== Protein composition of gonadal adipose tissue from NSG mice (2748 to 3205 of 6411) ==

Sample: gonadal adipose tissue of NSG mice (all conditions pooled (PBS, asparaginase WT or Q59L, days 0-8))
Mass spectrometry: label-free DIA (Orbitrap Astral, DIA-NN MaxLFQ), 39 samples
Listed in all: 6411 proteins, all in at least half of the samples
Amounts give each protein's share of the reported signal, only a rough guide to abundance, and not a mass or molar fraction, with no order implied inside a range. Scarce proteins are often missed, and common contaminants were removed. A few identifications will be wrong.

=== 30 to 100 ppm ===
Aak1
Abcf2
Abraxas2
Acsm5
Actr10
Adss1
Aebp1
Afg1l
Afg3l1
Agfg2
Agk
Agps
AI182371
Akt1s1
Aldh5a1
Ambp
Ankrd44
Ano6
Ap3d1
Apof
Aqp7
Arfgef2
Arg2
Arhgap35
Arhgef12
Arhgef2
Arih1
Armc1
Asap1
Atp1b1
Atpaf2
Atxn2l
Bckdk
Bcl10
Bdh2
Bicd2
Bid
Bub1b
Ca13
Camk2g
Casp7
Ccdc47
Ccm2
Cdc42bpb
Cdc42ep1
Cdk11b
Cdk4
Cdk5
Cert1
Ces2e
Cgnl1
Cma1
Cmklr1
Cnn2
Cnot1
Cnot3
Commd1
Commd7
Commd9
Coq4
Cpped1
Cpsf1
Csk
Cyb5r1
Cyb5r4
Daam1
Ddrgk1
Ddx23
Dera
Diaph2
Dnaaf10
Dnajc13
Dnajc9
Dnase2
Dock9
Dpy30
Dtymk
Ecpas
Ehmt1
Elp2
Eml1
Eml4
Endod1
Epn1
Epn2
Exoc3
Fam114a2
Fermt3
Fhit
Fkbp15
Fnbp1l
Fry
Fyco1
Gfod2
Git1
Gla
Gnao1
Gng10
Golga4
Gopc
Gpc4
Gsk3b
Gtf2i
Guk1
Gulp1
Hacd3
Hdac2
Hectd3
Heg1
Hemk2
Herc4
Hfe
Hspa14
Hypk
Icoslg
Ifi205a
Ik
Ilvbl
Impact
Irf2bp2
Irf3
Isyna1
Itga5
Itsn2
Jup
Kctd12b
Kel
Kif4
Ktn1
Lancl2
Larp7
Lclat1
Lmo7
Lnpk
Lrrc40
Lrrc57
Lrrn4
Ltbp2
Lztfl1
Man2b2
Manba
Mapre2
Mat2b
Mfn2
Mical1
Mien1
Mmab
Mon2
Mrpl10
Mrpl13
Mrpl18
Mrpl28
Mrpl30
Mrpl38
Mrpl43
Mrpl44
Mrpl58
Mrpl9
Mrps15
Mrps26
Mrps30
Mrps31
Msh2
Msi2
Msrb3
Mthfsl
Mtmr9
Mtor
Myef2
Myh14
Myo18a
Naa10
Naa50
Nadk
Nadk2
Nbas
Ndufaf3
Ndufaf4
Nectin2
Nes
Ngp
Nrp1
Nudcd1
Nudt8
Nup205
Nup214
Nup43
Nup50
Nup62
Nxn
Ogt
Oma1
Osgep
Otud6b
Pacs2
Pacsin3
Pafah2
Paip1
Pam16
Parp3
Parp9
Pdk3
Pdp1
Pex39
Pfkfb1
Pfkfb3
Pggt1b
Pgk2
Phkb
Phlda3
Phykpl
Pigk
Pitpnc1
Plek
Plekhf1
Plekhf2
Plxnb2
Pml
Pnn
Podxl
Polr2b
Polr2e
Polr2h
Ppm1g
Ppp1r12b
Ppp1r18
Ppp1r9b
Ppp5c
Ppp6c
Ppp6r3
Pqbp1
Prkaa1
Prodh
Prpf40a
Prrc2c
Prxl2c
Psmd10
Psme3
Ptgfrn
Ptpn6
Ptprm
Pxmp2
Rab22a
Rab23
Rab3a
Rabep1
Rabggta
Rai14
Raly
Ranbp3
Rap2b
Rars2
Rbm10
Rcc2
Rcn2
Reep5
Renbp
Rgs3
Rhot1
Rnase4
Rnf114
Rnf14
Rnmt
Rp2
Rps24
Rtf1
Rtn4ip1
Rusf1
Safb
Scrib
Sdcbp
Sec14l1
Sec23b
Sel1l
Serhl
Sh3bgrl2
Shmt1
Skic2
Smarca2
Smarca5
Smc3
Smcr8
Smg1
Snrnp40
Sparcl1
Spart
Spryd4
Sptlc2
Sqstm1
Src
Srprb
Srsf2
Srsf9
Stat5b
Stau1
Stx12
Stx17
Stx18
Svil
Synj1
Tbc1d10b
Tbc1d9b
Tcf25
Thumpd1
Tiprl
Tmco1
Tmem205
Tmx4
Tnpo2
Tor1aip2
Tradd
Trappc11
Trappc13
Tsen34
Tsr2
Tubg1
Txndc15
U2af1
U2surp
Uba6
Uba7
Ube2g2
Ubl3
Ubr4
Ubtf
Ugt1a6b
Usp47
Usp8
Vamp2
Vasp
Vps11
Xpo1
Xpo4
Xrcc5
Yes1
Yme1l1
Zc3hav1
Zfr
Znrf2

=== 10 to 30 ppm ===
Abca9
Abcg2
Ablim2
Akap13
Alg1
Alox15
Anxa9
Arf2
Armc6
Bacc1
C1qc
C2cd2l
Cbx5
Ccar1
Ccdc50
Ccdc90b
Cebpa
Cep170
Chil3
Commd4
Crot
Ctbp2
Ctr9
Cul1
Cuta
Deptor
Dhodh
Dnah5
Dop1b
Edc3
Edc4
Emilin1
Fam234a
Fbxo22
Fmnl3
Gapvd1
Gatad2b
Gpihbp1
Gstm7
Gtf2f1
H2ac20/Hist2h2aa1
Hspbp1
Ifih1
Iigp1
Islr
Itgb2
Lmf2
Lsm14a
Lsm2
Lsm6
Miga2
Mink1
Mrpl22
Mrpl4
Mrpl49
Mrtfb
Mtr
Ncf4
Ndufaf1
Nek7
Nipsnap1
Nubpl
Nudt16
Numb
Nup37
Nup58
P4ha1
Pank4
Pawr
Pdcl3
Pde6d
Pdzd2
Pgghg
Pigu
Pin4
Plcb4
Pld3
Polr1c
Ppig
Ppil3
Ppp4c
Prkacb
Prkcd
Ptgr1
Rabl6
Ralb
Ralgapb
Rbm47
Rcsd1
Rnf181
RtcA
Sash1
Scfd2
Serpina7
Sh2b2
Shc1
Sik3
Slc25a31
Slc30a7
Smpd1
Smpdl3a
Smyd5
Sowahc
Srfbp1
Sun2
Tap2
Tatdn1
Tdrp
Trim25
Ttc7b
Txndc9
Ube2o
Ufsp2
Vamp3
Vps18
Wdr26
Wdr37
Wdr91
Ybx1